Drosophila melanogaster Aminopeptidase (CG11688)

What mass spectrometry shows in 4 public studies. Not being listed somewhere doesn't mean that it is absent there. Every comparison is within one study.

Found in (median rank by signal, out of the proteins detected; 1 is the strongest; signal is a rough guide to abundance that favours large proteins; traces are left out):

- embryo — #350 of 1600 (1 study)
- testis — #670 of 5700 (1 study)
- head — #1100 of 3800 (1 study)
- S2R+ cells — #1500 of 4200 (1 study)